== ATP synthase subunit d, mitochondrial (At3g52300), Arabidopsis thaliana [Q9FT52] ==

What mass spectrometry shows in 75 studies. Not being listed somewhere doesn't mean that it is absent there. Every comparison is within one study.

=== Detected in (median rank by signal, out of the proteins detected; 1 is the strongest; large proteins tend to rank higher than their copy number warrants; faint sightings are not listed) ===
* leaf trichomes	#9 of 940 (1 study)
* cell suspension culture	#100 of 4800 (1 study)
* cultured cells	#130 of 3500 (3 studies, 100 to 220)
* embryo	#220 of 1900 (1 study)
* seedling	#430 of 3800 (21 studies, middle half 280 to 930)
* root	#540 of 5700 (6 studies, 180 to 1100)
* leaf	#360 of 2300 (16 studies, middle half 280 to 490)
* mature pollen	#480 of 3700 (1 study)
* leaf epidermis	#480 of 3700 (1 study)
* leaf epidermis (Arabidopsis thaliana with Fusarium graminearum)	#520 of 3600 (1 study)
* shoot	#580 of 4400 (5 studies, 290 to 1900)
* whole plant	#610 of 4600 (5 studies, 140 to 1200)
* rosette	#710 of 4600 (2 studies, 410 to 1000)
* dry seed	#570 of 2800 (1 study)
* seed	#790 of 4400 (2 studies, 600 to 980)
* seedling (Arabidopsis thaliana with Actinacidiphila cocklensis)	#1200 of 2400 (1 study)
* seedling (Arabidopsis thaliana with Actinacidiphila bryophytorum)	#1300 of 2400 (1 study)

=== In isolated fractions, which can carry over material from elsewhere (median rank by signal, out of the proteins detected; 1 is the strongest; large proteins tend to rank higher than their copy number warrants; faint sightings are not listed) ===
* root, plasma membrane	#43 of 4800 (1 study)
* leaf, membranes	#70 of 2600 (1 study)
* pollen, mitochondria	#44 of 880 (1 study)
* hypocotyl, membranes	#56 of 910 (1 study)
* chloroplasts	#140 of 3700 (1 study)
* leaf, thylakoid membranes	#220 of 1100 (3 studies, 170 to 220)
* leaf, cell wall	#360 of 2300 (1 study)
* shoot, thylakoids	#450 of 2600 (1 study)
* hypocotyl, cytosol	#540 of 2900 (1 study)
* cell suspension culture, soluble fraction	#980 of 6000 (1 study)
* seed, polysomes	#1200 of 5300 (1 study)
* seed, monosomes	#1800 of 6300 (1 study)

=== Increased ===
* cold (5 °C, 7 days) at low light vs 20 °C at standard light, both with dexamethasone — leaves of hydroponically grown Arabidopsis thaliana plants carrying dexamethasone-inducible Agrobacterium ipt (DEX:IPT) — 2.2×
* imbibed (48 h) vs freshly harvested seeds, polysomal fraction — seeds of Arabidopsis thaliana accession Col-0 — 4.9× (n=3)

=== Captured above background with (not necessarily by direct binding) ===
* IMTACT affinity-purified vs crude mitochondrial fraction, flower buds — mitochondria from flower buds of Arabidopsis thaliana expressing the IMTACT construct — 2.3× (n=4)
* YFP-PAD4 pull-down vs YFP alone — GFP-trap pull-downs from rosette leaves of Arabidopsis thaliana 6 h after Pf0-1 avrRps4 infiltration — 2.7× (n=4)
* MTF BirA mitochondrial pull-down vs wild-type control pull-down — streptavidin pull-downs of mitochondria from Arabidopsis thaliana root cell cultures — 2.2× (n=3)
* mRACE pull-down of MTF-labelled mitochondria vs wild-type negative control, root cultures — mRACE affinity purifications from Arabidopsis thaliana root cultures — 2× (n=3)
* TurboID-YFP-REM1.2 vs Col-0 without TurboID, both in control medium — streptavidin pull-downs of biotinylated proteins from five-day-old Arabidopsis thaliana seedlings — quantified only in REM1.2 control (n=3)